## Proteins co-purifying with FLAG-tagged NUDT5 from human HEK293T cells, compared with an untagged control pull-down

NUDT5 is an ADP-sugar pyrophosphatase that also binds and inhibits PPAT, the rate-limiting enzyme of de novo purine synthesis. Purine nucleotides such as AMP act as molecular glues that hold the two proteins together. Here, 3xFlag-tagged wild-type NUDT5 was expressed from a lentiviral vector in HEK293T cells and pulled down on anti-FLAG beads. A parallel anti-FLAG pull-down from untagged HEK293T cells served as the background control.

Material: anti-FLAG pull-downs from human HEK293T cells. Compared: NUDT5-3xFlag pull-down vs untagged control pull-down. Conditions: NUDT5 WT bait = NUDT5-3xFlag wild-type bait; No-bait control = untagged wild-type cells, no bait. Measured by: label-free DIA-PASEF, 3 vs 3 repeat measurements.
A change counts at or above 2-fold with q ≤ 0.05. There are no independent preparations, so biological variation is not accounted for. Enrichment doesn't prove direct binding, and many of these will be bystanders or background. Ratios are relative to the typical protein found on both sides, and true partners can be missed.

Of 1869 proteins tested, 202 were enriched.

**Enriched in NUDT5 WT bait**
{"gene": "PYCR1", "accession": "P32322", "description": "Pyrroline-5-carboxylate reductase 1, mitochondrial", "factor": "760-fold"}
{"gene": "NUDT5", "accession": "Q9UKK9", "description": "ADP-sugar pyrophosphatase", "factor": "530-fold"}
{"gene": "PPAT", "accession": "Q06203", "description": "Amidophosphoribosyltransferase", "factor": "410-fold"}
{"gene": "SKA2", "accession": "Q8WVK7", "description": "Spindle and kinetochore-associated protein 2", "factor": "410-fold"}
{"gene": "SKA3", "accession": "Q8IX90", "description": "Spindle and kinetochore-associated protein 3", "factor": "290-fold"}
{"gene": "PYCR2", "accession": "Q96C36", "description": "Pyrroline-5-carboxylate reductase 2", "factor": "280-fold"}
{"gene": "SKA1", "accession": "Q96BD8", "description": "SKA complex subunit 1", "factor": "180-fold"}
{"gene": "PYCR3", "accession": "Q53H96", "description": "Pyrroline-5-carboxylate reductase 3", "factor": "42-fold"}
{"gene": "MAD2L1", "accession": "Q13257", "description": "Mitotic spindle assembly checkpoint protein MAD2A", "factor": "40-fold"}
{"gene": "CS", "accession": "O75390", "description": "Citrate synthase, mitochondrial", "factor": "28-fold"}
{"gene": "AHSA1", "accession": "O95433", "description": "Activator of 90 kDa heat shock protein ATPase homolog 1", "factor": "14-fold"}
{"gene": "BICD2", "accession": "Q8TD16", "description": "Protein bicaudal D homolog 2", "factor": "11-fold"}
{"gene": "ARL1", "accession": "P40616", "description": "ADP-ribosylation factor-like protein 1", "factor": "10-fold"}
{"gene": "ID4", "accession": "P47928", "description": "DNA-binding protein inhibitor ID-4", "factor": "9.2-fold"}
{"gene": "HSPA8", "accession": "P11142", "description": "Heat shock cognate 71 kDa protein", "factor": "9-fold"}
{"gene": "NCOR2", "accession": "Q9Y618", "description": "Nuclear receptor corepressor 2", "factor": "9-fold"}
{"gene": "LIG1", "accession": "P18858", "description": "DNA ligase 1", "factor": "8.9-fold"}
{"gene": "PDPK1/PDPK2P", "accession": "O15530", "description": "3-phosphoinositide-dependent protein kinase 1", "factor": "7.8-fold"}
{"gene": "C15orf40", "accession": "Q8WUR7", "description": "UPF0235 protein C15orf40", "factor": "7.6-fold"}
{"gene": "FSCN1", "accession": "Q16658", "description": "Fascin", "factor": "7.2-fold"}
{"gene": "PATZ1", "accession": "Q9HBE1", "description": "POZ-, AT hook-, and zinc finger-containing protein 1", "factor": "7.1-fold"}
{"gene": "TRAF6", "accession": "Q9Y4K3", "description": "TNF receptor-associated factor 6", "factor": "7-fold"}
{"gene": "TYMS", "accession": "P04818", "description": "Thymidylate synthase", "factor": "6.7-fold"}
{"gene": "TXNRD1", "accession": "Q16881", "description": "Thioredoxin reductase 1, cytoplasmic", "factor": "6.7-fold"}
{"gene": "HSPA4", "accession": "P34932", "description": "Heat shock 70 kDa protein 4", "factor": "6.5-fold"}
{"gene": "NAE1", "accession": "Q13564", "description": "NEDD8-activating enzyme E1 regulatory subunit", "factor": "6.5-fold"}
{"gene": "PKM", "accession": "A0A8V8TNX9", "description": "Pyruvate kinase", "factor": "6.4-fold"}
{"gene": "PLAA", "accession": "Q9Y263", "description": "Phospholipase A-2-activating protein", "factor": "5.8-fold"}
{"gene": "ALDH18A1", "accession": "P54886", "description": "Delta-1-pyrroline-5-carboxylate synthase", "factor": "5.7-fold"}
{"gene": "COPB2", "accession": "P35606", "description": "Coatomer subunit beta'", "factor": "5.7-fold"}
{"gene": "HSPA1A/HSPA1B", "accession": "P0DMV8", "description": "Heat shock 70 kDa protein 1A", "factor": "5.6-fold"}
{"gene": "BAG4", "accession": "O95429", "description": "BAG family molecular chaperone regulator 4", "factor": "5.4-fold"}
{"gene": "HAUS5", "accession": "O94927", "description": "HAUS augmin-like complex subunit 5", "factor": "5.3-fold"}
{"gene": "USP19", "accession": "A0A0A0MR08", "description": "Ubiquitin carboxyl-terminal hydrolase 19", "factor": "5.3-fold"}
{"gene": "HSPA4L", "accession": "O95757", "description": "Heat shock 70 kDa protein 4L", "factor": "5.3-fold"}
{"gene": "BCAS3", "accession": "Q9H6U6", "description": "BCAS3 microtubule associated cell migration factor", "factor": "5.3-fold"}
{"gene": "GOPC", "accession": "Q9HD26", "description": "Golgi-associated PDZ and coiled-coil motif-containing protein", "factor": "5.3-fold"}
{"gene": "FAM50A", "accession": "Q14320", "description": "Protein FAM50A", "factor": "5.1-fold"}
{"gene": "GRPEL1", "accession": "Q9HAV7", "description": "GrpE protein homolog 1, mitochondrial", "factor": "4.9-fold"}
{"gene": "HDDC3", "accession": "Q8N4P3", "description": "Guanosine-3',5'-bis(diphosphate) 3'-pyrophosphohydrolase MESH1", "factor": "4.9-fold"}
{"gene": "SIRT5", "accession": "Q9NXA8", "description": "NAD-dependent protein deacylase sirtuin-5, mitochondrial", "factor": "4.8-fold"}
{"gene": "NCOA2", "accession": "Q15596", "description": "Nuclear receptor coactivator 2", "factor": "4.8-fold"}
{"gene": "TLE4", "accession": "Q04727", "description": "Transducin-like enhancer protein 4", "factor": "4.7-fold"}
{"gene": "TCF20", "accession": "Q9UGU0", "description": "Transcription factor 20", "factor": "4.6-fold"}
{"gene": "ACBD3", "accession": "Q9H3P7", "description": "Golgi resident protein GCP60", "factor": "4.5-fold"}
{"gene": "CHTF18", "accession": "Q8WVB6", "description": "Chromosome transmission fidelity protein 18 homolog", "factor": "4.4-fold"}
{"gene": "CEBPZ", "accession": "Q03701", "description": "CCAAT/enhancer-binding protein zeta", "factor": "4.4-fold"}
{"gene": "HSPBP1", "accession": "Q9NZL4", "description": "Hsp70-binding protein 1", "factor": "4.4-fold"}
{"gene": "NSF", "accession": "P46459", "description": "Vesicle-fusing ATPase", "factor": "4.2-fold"}
{"gene": "PRKCD", "accession": "Q05655", "description": "Protein kinase C delta type", "factor": "4.1-fold"}
{"gene": "CSNK2A2", "accession": "P19784", "description": "Casein kinase II subunit alpha'", "factor": "3.9-fold"}
{"gene": "ATRIP", "accession": "Q8WXE1", "description": "ATR-interacting protein", "factor": "3.8-fold"}
{"gene": "NBN", "accession": "O60934", "description": "Nibrin", "factor": "3.8-fold"}
{"gene": "HSPD1", "accession": "P10809", "description": "60 kDa heat shock protein, mitochondrial", "factor": "3.8-fold"}
{"gene": "FASTKD5", "accession": "Q7L8L6", "description": "FAST kinase domain-containing protein 5, mitochondrial", "factor": "3.7-fold"}
{"gene": "GRN", "accession": "P28799", "description": "Progranulin", "factor": "3.6-fold"}
{"gene": "NACA", "accession": "E9PAV3", "description": "Nascent polypeptide-associated complex subunit alpha, muscle-specific form", "factor": "3.6-fold"}
{"gene": "TUBA8", "accession": "Q9NY65", "description": "Tubulin alpha-8 chain", "factor": "3.6-fold"}
{"gene": "CSTF1", "accession": "Q05048", "description": "Cleavage stimulation factor subunit 1", "factor": "3.5-fold"}
{"gene": "CHEK1", "accession": "O14757", "description": "Serine/threonine-protein kinase Chk1", "factor": "3.5-fold"}
{"gene": "NARF", "accession": "Q9UHQ1", "description": "Nuclear prelamin A recognition factor", "factor": "3.5-fold"}
{"gene": "MTR", "accession": "Q99707", "description": "Methionine synthase", "factor": "3.5-fold"}
{"gene": "DNAJC2", "accession": "Q99543", "description": "DnaJ homolog subfamily C member 2", "factor": "3.4-fold"}
{"gene": "HSPA9", "accession": "P38646", "description": "Stress-70 protein, mitochondrial", "factor": "3.4-fold"}
{"gene": "XRCC3", "accession": "O43542", "description": "DNA repair protein XRCC3", "factor": "3.4-fold"}
{"gene": "DPH7", "accession": "Q9BTV6", "description": "Diphthine methyltransferase", "factor": "3.4-fold"}
{"gene": "CSTF2", "accession": "P33240", "description": "Cleavage stimulation factor subunit 2", "factor": "3.3-fold"}
{"gene": "UBA6", "accession": "A0AVT1", "description": "Ubiquitin-like modifier-activating enzyme 6", "factor": "3.3-fold"}
{"gene": "NUP214", "accession": "P35658", "description": "Nuclear pore complex protein Nup214", "factor": "3.3-fold"}
{"gene": "BORCS6", "accession": "Q96GS4", "description": "BLOC-1-related complex subunit 6", "factor": "3.2-fold"}
{"gene": "CMTR1", "accession": "Q8N1G2", "description": "Cap-specific mRNA (nucleoside-2'-O-)-methyltransferase 1", "factor": "3.2-fold"}
{"gene": "TBC1D13", "accession": "Q9NVG8", "description": "TBC1 domain family member 13", "factor": "3.2-fold"}
{"gene": "SEC31A", "accession": "O94979", "description": "Protein transport protein Sec31A", "factor": "3.2-fold"}
{"gene": "MSRB3", "accession": "F5H199", "description": "Peptide-methionine (R)-S-oxide reductase", "factor": "3.1-fold"}
{"gene": "CHMP1A", "accession": "A0A6Q8PFF8", "description": "Charged multivesicular body protein 1A", "factor": "3.1-fold"}
{"gene": "HDDC2", "accession": "Q7Z4H3", "description": "5'-deoxynucleotidase HDDC2", "factor": "3.1-fold"}
{"gene": "CD2AP", "accession": "Q9Y5K6", "description": "CD2-associated protein", "factor": "3-fold"}
{"gene": "HSPH1", "accession": "Q92598", "description": "Heat shock protein 105 kDa", "factor": "3-fold"}
{"gene": "GATD3", "accession": "P0DPI2", "description": "Glutamine amidotransferase-like class 1 domain-containing protein 3, mitochondrial", "factor": "3-fold"}
{"gene": "MATK", "accession": "P42679", "description": "Megakaryocyte-associated tyrosine-protein kinase", "factor": "3-fold"}
{"gene": "BAG6", "accession": "P46379", "description": "Large proline-rich protein BAG6", "factor": "3-fold"}
{"gene": "PANK4", "accession": "Q9NVE7", "description": "4'-phosphopantetheine phosphatase", "factor": "2.9-fold"}
{"gene": "CTSB", "accession": "P07858", "description": "Cathepsin B", "factor": "2.9-fold"}
{"gene": "IDH3A", "accession": "P50213", "description": "Isocitrate dehydrogenase [NAD] subunit alpha, mitochondrial", "factor": "2.9-fold"}
{"gene": "GFPT1", "accession": "Q06210", "description": "Glutamine--fructose-6-phosphate aminotransferase [isomerizing] 1", "factor": "2.9-fold"}
{"gene": "RAVER2", "accession": "Q9HCJ3", "description": "Ribonucleoprotein PTB-binding 2", "factor": "2.9-fold"}
{"gene": "ARL3", "accession": "P36405", "description": "ADP-ribosylation factor-like protein 3", "factor": "2.9-fold"}
{"gene": "NFRKB", "accession": "Q6P4R8", "description": "Nuclear factor related to kappa-B-binding protein", "factor": "2.9-fold"}
{"gene": "ACSF2", "accession": "Q96CM8", "description": "Medium-chain acyl-CoA ligase ACSF2, mitochondrial", "factor": "2.9-fold"}
{"gene": "AAMDC", "accession": "Q9H7C9", "description": "Mth938 domain-containing protein", "factor": "2.9-fold"}
{"gene": "MARS2", "accession": "Q96GW9", "description": "Methionine--tRNA ligase, mitochondrial", "factor": "2.9-fold"}
{"gene": "NUB1", "accession": "Q9Y5A7", "description": "NEDD8 ultimate buster 1", "factor": "2.8-fold"}
{"gene": "EFEMP1", "accession": "Q12805", "description": "EGF-containing fibulin-like extracellular matrix protein 1", "factor": "2.8-fold"}
{"gene": "SRP9", "accession": "P49458", "description": "Signal recognition particle 9 kDa protein", "factor": "2.8-fold"}
{"gene": "RNF214", "accession": "Q8ND24", "description": "RING finger protein 214", "factor": "2.8-fold"}
{"gene": "DNAAF2", "accession": "Q9NVR5", "description": "Protein kintoun", "factor": "2.8-fold"}
{"gene": "ANKS1A", "accession": "Q92625", "description": "Ankyrin repeat and SAM domain-containing protein 1A", "factor": "2.8-fold"}
{"gene": "PPME1", "accession": "Q9Y570", "description": "Protein phosphatase methylesterase 1", "factor": "2.8-fold"}
{"gene": "GTF2I", "accession": "P78347", "description": "General transcription factor II-I", "factor": "2.8-fold"}
{"gene": "YDJC", "accession": "A8MPS7", "description": "Carbohydrate deacetylase", "factor": "2.7-fold"}
{"gene": "COPA", "accession": "P53621", "description": "Coatomer subunit alpha", "factor": "2.7-fold"}
{"gene": "CSE1L", "accession": "P55060", "description": "Exportin-2", "factor": "2.7-fold"}
{"gene": "FERMT2", "accession": "Q96AC1", "description": "Fermitin family homolog 2", "factor": "2.7-fold"}
{"gene": "PHF3", "accession": "Q92576", "description": "PHD finger protein 3", "factor": "2.7-fold"}
{"gene": "YY1", "accession": "P25490", "description": "Transcriptional repressor protein YY1", "factor": "2.6-fold"}
{"gene": "WDR70", "accession": "Q9NW82", "description": "WD repeat-containing protein 70", "factor": "2.6-fold"}
{"gene": "REL", "accession": "Q04864", "description": "Proto-oncogene c-Rel", "factor": "2.6-fold"}
{"gene": "FHL1", "accession": "Q5JXI8", "description": "Four and a half LIM domains protein 1", "factor": "2.6-fold"}
{"gene": "THAP11", "accession": "Q96EK4", "description": "THAP domain-containing protein 11", "factor": "2.6-fold"}
{"gene": "DCUN1D5", "accession": "Q9BTE7", "description": "DCN1-like protein 5", "factor": "2.6-fold"}
{"gene": "NRBP1", "accession": "Q9UHY1", "description": "Nuclear receptor-binding protein", "factor": "2.6-fold"}
{"gene": "SCAF11", "accession": "Q99590", "description": "Protein SCAF11", "factor": "2.6-fold"}
{"gene": "JPT2", "accession": "Q9H910", "description": "Jupiter microtubule associated homolog 2", "factor": "2.6-fold"}
{"gene": "ADI1", "accession": "Q9BV57", "description": "Acireductone dioxygenase", "factor": "2.6-fold"}
{"gene": "CSTF3", "accession": "Q12996", "description": "Cleavage stimulation factor subunit 3", "factor": "2.6-fold"}
{"gene": "GPX4", "accession": "P36969", "description": "Phospholipid hydroperoxide glutathione peroxidase GPX4", "factor": "2.6-fold"}
{"gene": "DCP1A", "accession": "Q9NPI6", "description": "mRNA-decapping enzyme 1A", "factor": "2.6-fold"}
{"gene": "CDKN2AIP", "accession": "Q9NXV6", "description": "CDKN2A-interacting protein", "factor": "2.6-fold"}
{"gene": "PAXIP1", "accession": "Q6ZW49", "description": "PAX-interacting protein 1", "factor": "2.6-fold"}
{"gene": "CLINT1", "accession": "Q14677", "description": "Clathrin interactor 1", "factor": "2.5-fold"}
{"gene": "UQCRH", "accession": "P07919", "description": "Cytochrome b-c1 complex subunit 6, mitochondrial", "factor": "2.5-fold"}
{"gene": "CDK6", "accession": "Q00534", "description": "Cyclin-dependent kinase 6", "factor": "2.5-fold"}
{"gene": "SDHA", "accession": "P31040", "description": "Succinate dehydrogenase [ubiquinone] flavoprotein subunit, mitochondrial", "factor": "2.5-fold"}
{"gene": "CUL4B", "accession": "Q13620", "description": "Cullin-4B", "factor": "2.5-fold"}
{"gene": "RIPK1", "accession": "Q13546", "description": "Receptor-interacting serine/threonine-protein kinase 1", "factor": "2.5-fold"}
{"gene": "DUS3L", "accession": "Q96G46", "description": "tRNA-dihydrouridine(47) synthase [NAD(P)(+)]-like", "factor": "2.5-fold"}
{"gene": "FAM136A", "accession": "Q96C01", "description": "Protein FAM136A", "factor": "2.5-fold"}
{"gene": "GDI2", "accession": "P50395", "description": "Rab GDP dissociation inhibitor beta", "factor": "2.5-fold"}
{"gene": "TIMELESS", "accession": "Q9UNS1", "description": "Protein timeless homolog", "factor": "2.5-fold"}
{"gene": "PLCG1", "accession": "P19174", "description": "1-phosphatidylinositol 4,5-bisphosphate phosphodiesterase gamma-1", "factor": "2.4-fold"}
{"gene": "MAP4K4", "accession": "G5E948", "description": "non-specific serine/threonine protein kinase", "factor": "2.4-fold"}
{"gene": "TJP1", "accession": "Q07157", "description": "Tight junction protein 1", "factor": "2.4-fold"}
{"gene": "DIDO1", "accession": "Q9BTC0", "description": "Death-inducer obliterator 1", "factor": "2.4-fold"}
{"gene": "LRCH3", "accession": "Q96II8", "description": "DISP complex protein LRCH3", "factor": "2.4-fold"}
{"gene": "LYPLA1", "accession": "O75608", "description": "Acyl-protein thioesterase 1", "factor": "2.4-fold"}
{"gene": "MTHFD1", "accession": "P11586", "description": "C-1-tetrahydrofolate synthase, cytoplasmic", "factor": "2.4-fold"}
{"gene": "HINT1", "accession": "P49773", "description": "Adenosine 5'-monophosphoramidase HINT1", "factor": "2.4-fold"}
{"gene": "PUM1", "accession": "Q14671", "description": "Pumilio homolog 1", "factor": "2.4-fold"}
{"gene": "FPGS", "accession": "Q05932", "description": "Folylpolyglutamate synthase, mitochondrial", "factor": "2.4-fold"}
{"gene": "TAGLN2", "accession": "P37802", "description": "Transgelin-2", "factor": "2.4-fold"}
{"gene": "CBL", "accession": "P22681", "description": "E3 ubiquitin-protein ligase CBL", "factor": "2.4-fold"}
{"gene": "PEPD", "accession": "P12955", "description": "Xaa-Pro dipeptidase", "factor": "2.3-fold"}
{"gene": "AGAP3", "accession": "Q96P47", "description": "Arf-GAP with GTPase, ANK repeat and PH domain-containing protein 3", "factor": "2.3-fold"}
{"gene": "SAMHD1", "accession": "Q9Y3Z3", "description": "Deoxynucleoside triphosphate triphosphohydrolase SAMHD1", "factor": "2.3-fold"}
{"gene": "PELO", "accession": "Q9BRX2", "description": "Protein pelota homolog", "factor": "2.3-fold"}
{"gene": "RANBP3", "accession": "Q9H6Z4", "description": "Ran-binding protein 3", "factor": "2.3-fold"}
{"gene": "SUMO1", "accession": "P63165", "description": "Small ubiquitin-related modifier 1", "factor": "2.3-fold"}
{"gene": "HOOK1", "accession": "Q9UJC3", "description": "Protein Hook homolog 1", "factor": "2.3-fold"}
{"gene": "COASY", "accession": "Q13057", "description": "Bifunctional coenzyme A synthase", "factor": "2.3-fold"}
{"gene": "CEP170", "accession": "Q5SW79", "description": "Centrosomal protein of 170 kDa", "factor": "2.3-fold"}
{"gene": "GCC2", "accession": "Q8IWJ2", "description": "GRIP and coiled-coil domain-containing protein 2", "factor": "2.3-fold"}
{"gene": "TEX30", "accession": "Q5JUR7", "description": "Testis-expressed protein 30", "factor": "2.3-fold"}
{"gene": "COMT", "accession": "P21964", "description": "Catechol O-methyltransferase", "factor": "2.3-fold"}
{"gene": "GSTM2", "accession": "P28161", "description": "Glutathione S-transferase Mu 2", "factor": "2.3-fold"}
{"gene": "NUMB", "accession": "P49757", "description": "Protein numb homolog", "factor": "2.3-fold"}
{"gene": "TXNDC5", "accession": "Q8NBS9", "description": "Thioredoxin domain-containing protein 5", "factor": "2.3-fold"}
{"gene": "ERAL1", "accession": "O75616", "description": "GTPase Era, mitochondrial", "factor": "2.2-fold"}
{"gene": "CASP8AP2", "accession": "Q9UKL3", "description": "CASP8-associated protein 2", "factor": "2.2-fold"}
{"gene": "CPOX", "accession": "P36551", "description": "Oxygen-dependent coproporphyrinogen-III oxidase, mitochondrial", "factor": "2.2-fold"}
{"gene": "GRB10", "accession": "Q13322", "description": "Growth factor receptor-bound protein 10", "factor": "2.2-fold"}
{"gene": "TRIM33", "accession": "Q9UPN9", "description": "E3 ubiquitin-protein ligase TRIM33", "factor": "2.2-fold"}
{"gene": "EIF3F", "accession": "O00303", "description": "Eukaryotic translation initiation factor 3 subunit F", "factor": "2.2-fold"}
{"gene": "TUBGCP2", "accession": "Q9BSJ2", "description": "Gamma-tubulin complex component 2", "factor": "2.2-fold"}
{"gene": "GFM1", "accession": "Q96RP9", "description": "Elongation factor G, mitochondrial", "factor": "2.2-fold"}
{"gene": "PISD", "accession": "Q9UG56", "description": "Phosphatidylserine decarboxylase proenzyme, mitochondrial", "factor": "2.2-fold"}
{"gene": "HSDL2", "accession": "Q6YN16", "description": "Hydroxysteroid dehydrogenase-like protein 2", "factor": "2.2-fold"}
{"gene": "SRGAP2", "accession": "O75044", "description": "SLIT-ROBO Rho GTPase-activating protein 2", "factor": "2.2-fold"}
{"gene": "TRMT11", "accession": "Q7Z4G4", "description": "tRNA (guanine(10)-N(2))-methyltransferase TRMT11", "factor": "2.2-fold"}
{"gene": "SH3GL1", "accession": "Q99961", "description": "Endophilin-A2", "factor": "2.2-fold"}
{"gene": "PSMD9", "accession": "O00233", "description": "26S proteasome non-ATPase regulatory subunit 9", "factor": "2.2-fold"}
{"gene": "ARAP1", "accession": "Q96P48", "description": "Arf-GAP with Rho-GAP domain, ANK repeat and PH domain-containing protein 1", "factor": "2.2-fold"}
{"gene": "CAMKK2", "accession": "Q96RR4", "description": "Calcium/calmodulin-dependent protein kinase kinase 2", "factor": "2.1-fold"}
{"gene": "HSPA5", "accession": "P11021", "description": "Endoplasmic reticulum chaperone BiP", "factor": "2.1-fold"}
{"gene": "METAP2", "accession": "P50579", "description": "Methionine aminopeptidase 2", "factor": "2.1-fold"}
{"gene": "FKBP1A", "accession": "P62942", "description": "Peptidyl-prolyl cis-trans isomerase FKBP1A", "factor": "2.1-fold"}
{"gene": "SORD", "accession": "Q00796", "description": "Sorbitol dehydrogenase", "factor": "2.1-fold"}
{"gene": "TBL2", "accession": "Q9Y4P3", "description": "Transducin beta-like protein 2", "factor": "2.1-fold"}
{"gene": "DIAPH3", "accession": "Q9NSV4", "description": "Protein diaphanous homolog 3", "factor": "2.1-fold"}
{"gene": "SLC39A10", "accession": "Q9ULF5", "description": "Zinc transporter ZIP10", "factor": "2.1-fold"}
{"gene": "STUB1", "accession": "Q9UNE7", "description": "E3 ubiquitin-protein ligase CHIP", "factor": "2.1-fold"}
{"gene": "GSR", "accession": "P00390", "description": "Glutathione reductase, mitochondrial", "factor": "2.1-fold"}
{"gene": "CDK5RAP1", "accession": "Q96SZ6", "description": "Mitochondrial tRNA methylthiotransferase CDK5RAP1", "factor": "2.1-fold"}
{"gene": "DPH2", "accession": "Q9BQC3", "description": "2-(3-amino-3-carboxypropyl)histidine synthase subunit 2", "factor": "2.1-fold"}
{"gene": "LDHB", "accession": "P07195", "description": "L-lactate dehydrogenase B chain", "factor": "2.1-fold"}
{"gene": "NME4", "accession": "O00746", "description": "Nucleoside diphosphate kinase, mitochondrial", "factor": "2.1-fold"}
{"gene": "LUC7L", "accession": "Q9NQ29", "description": "Putative RNA-binding protein Luc7-like 1", "factor": "2.1-fold"}
{"gene": "IPO9", "accession": "Q96P70", "description": "Importin-9", "factor": "2.1-fold"}
{"gene": "CCNB1", "accession": "P14635", "description": "G2/mitotic-specific cyclin-B1", "factor": "2.1-fold"}
{"gene": "UCHL3", "accession": "P15374", "description": "Ubiquitin carboxyl-terminal hydrolase isozyme L3", "factor": "2.1-fold"}
{"gene": "CORO1C", "accession": "Q9ULV4", "description": "Coronin-1C", "factor": "2-fold"}
{"gene": "GMPS", "accession": "P49915", "description": "GMP synthase [glutamine-hydrolyzing]", "factor": "2-fold"}
{"gene": "BOD1L1", "accession": "Q8NFC6", "description": "Biorientation of chromosomes in cell division protein 1-like 1", "factor": "2-fold"}
{"gene": "PALLD", "accession": "Q8WX93", "description": "Palladin", "factor": "2-fold"}
{"gene": "UBA2", "accession": "Q9UBT2", "description": "SUMO-activating enzyme subunit 2", "factor": "2-fold"}
{"gene": "C1QB", "accession": "P02746", "description": "Complement C1q subcomponent subunit B", "factor": "2-fold"}
{"gene": "GOLGB1", "accession": "A0A8J9C4H3", "description": "Golgin B1", "factor": "2-fold"}
{"gene": "SMC6", "accession": "Q96SB8", "description": "Structural maintenance of chromosomes protein 6", "factor": "2-fold"}
{"gene": "DFFA", "accession": "O00273", "description": "DNA fragmentation factor subunit alpha", "factor": "2-fold"}
{"gene": "LUZP1", "accession": "Q86V48", "description": "Leucine zipper protein 1", "factor": "2-fold"}
{"gene": "DENR", "accession": "O43583", "description": "Density-regulated protein", "factor": "2-fold"}
{"gene": "CAT", "accession": "P04040", "description": "Catalase", "factor": "2-fold"}

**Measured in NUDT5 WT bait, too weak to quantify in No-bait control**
{"gene": "DPP9", "accession": "Q86TI2", "protein_name": "Dipeptidyl peptidase 9", "replicates_detected": "3/3"}

Besides the bait, the most enriched proteins are PPAT, the proline-synthesis enzymes PYCR1, PYCR2 and PYCR3, and all three SKA kinetochore complex subunits (SKA1, SKA2, SKA3). PPAT and NUDT5 form a complex of their own that does not contain PYCR1, PYCR2 or the SKA proteins, so these co-purifying proteins probably reflect several separate NUDT5 assemblies. The bait was overexpressed, which can make weak or low-abundance partners easier to recover. Each condition has three technical replicates, not independent biological samples.